Sus scrofa IVD Isovaleryl-CoA dehydrogenase, mitochondrial [A0A5G2R8S6]

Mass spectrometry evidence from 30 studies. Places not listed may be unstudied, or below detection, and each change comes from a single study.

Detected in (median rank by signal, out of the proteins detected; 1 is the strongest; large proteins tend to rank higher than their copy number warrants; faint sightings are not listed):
* left atrium | no. 140 of 5200 (1 study)
* right atrium | no. 180 of 5200 (1 study)
* right ventricle | no. 180 of 5000 (1 study)
* left ventricle | no. 190 of 5000 (1 study)
* liver | no. 270 of 3700 (2 studies, 150 to 380)
* kidney | no. 310 of 3300 (1 study)
* heart | no. 280 of 2400 (1 study)
* heart left ventricle | no. 230 of 1300 (1 study)
* sperm | no. 280 of 1700 (1 study)
* cerebral cortex | no. 500 of 4600 (1 study)
* glomerulus | no. 390 of 1400 (1 study)
* distal colon | no. 600 of 3200 (1 study)
* breast | no. 500 of 2200 (1 study)
* caudate nucleus | no. 770 of 5100 (1 study)
* skeletal muscle | no. 490 of 1900 (2 studies, 490 to 500)
* fermented sausage (Sus scrofa with Lactococcus lactis) | no. 510 of 1900 (1 study)
* anterior pituitary cells | no. 1100 of 6400 (1 study)
* longissimus dorsi muscle | no. 1100 of 5100 (1 study)
* granulosa cells | no. 960 of 3700 (2 studies, 800 to 1100)
* peripheral blood mononuclear cells | no. 860 of 2800 (1 study)
* pancreas | no. 1300 of 6500 (2 studies, 600 to 2000)
* lung | no. 880 of 2800 (2 studies, 350 to 1400)
* pancreatic ductal organoids | no. 1500 of 8300 (1 study)
* sperm | no. 770 of 1800 (1 study)
* lung | no. 1300 of 4200 (2 studies, 1200 to 1300)
* stomach pylorus | no. 1100 of 3000 (1 study)
* lung upper lobe | no. 1200 of 2900 (1 study)
* artery | no. 1100 of 2100 (1 study)
* jejunum | no. 1400 of 3500 (1 study)
* lung lower lobe | no. 1300 of 3200 (1 study)
* ileum | no. 1400 of 3300 (1 study)
* airway leukocytes | no. 1200 of 2400 (1 study)
* stomach fundus | no. 1300 of 2400 (1 study)
* duodenum | no. 1600 of 3500 (1 study)
* endometrium | no. 2100 of 5100 (1 study)

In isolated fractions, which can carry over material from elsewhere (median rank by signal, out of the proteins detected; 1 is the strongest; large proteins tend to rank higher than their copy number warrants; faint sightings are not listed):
* liver, microsomes | no. 160 of 1600 (1 study)
* liver, cytosol | no. 170 of 1300 (1 study)
* liver, microsomes | no. 430 of 1800 (1 study)

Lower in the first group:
* Duchenne muscular dystrophy model (DMD exon 52 deletion) vs wild type — skeletal muscle (tibialis cranialis) of 3.5-month-old pigs — 1.9x (n=3)